== Lrig3, Leucine-rich repeats and immunoglobulin-like domains protein 3, Mus musculus [Q6P1C6] ==

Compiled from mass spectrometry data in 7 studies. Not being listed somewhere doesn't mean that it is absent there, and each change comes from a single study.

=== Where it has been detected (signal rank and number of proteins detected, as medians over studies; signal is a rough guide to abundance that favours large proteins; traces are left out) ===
- embryonic fibroblasts: #5200 of 8600 (2 studies, 4900 to 5600)
- anterior presomitic mesoderm: #5200 of 7800 (1 study)
- Hepa 1-6 cells: #5300 of 7800 (1 study)

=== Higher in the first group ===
- mouse EPP2 pancreatic cancer cells with doxycycline-induced Cas9 | Elp3 knockout vs control, both with 50 nM rapamycin | 1.7× (n=5)

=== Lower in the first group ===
- EpCAM+ colonic epithelial cells sorted from distal colon of C57BL/6 mice | C. rodentium-attached vs non-attached cells, CRM12 infection at 6 dpi | 1.5× (n=3)

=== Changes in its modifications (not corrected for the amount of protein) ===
- S1077 phosphorylation (Q6P1C6): ULK1/ULK2 double knockout mouse embryonic fibroblasts | HBSS starvation (1 h) vs fed DMEM, in ULK1-re-expressing cells | 1.7× lower (n=5)